**PP_0179 (Efflux transporter), Pseudomonas putida**

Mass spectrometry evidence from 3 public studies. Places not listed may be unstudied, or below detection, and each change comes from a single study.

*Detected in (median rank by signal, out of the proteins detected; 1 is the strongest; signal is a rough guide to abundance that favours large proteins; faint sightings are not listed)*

• cultured cells  #1200 of 2600 (1 study)

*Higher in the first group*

• p-coumarate added to D-alanine and L-malate vs D-alanine and L-malate alone — engineered Pseudomonas putida KT2440 strain grown in M9 minimal medium — quantified only in pCA + ala + mal (n=3)

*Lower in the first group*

• acetate vs glucose as sole carbon source — rhamnolipid-producing Pseudomonas putida JAG1 (KT2440 derivative) cells grown in M9 mineral medium — 1.7x (n=5)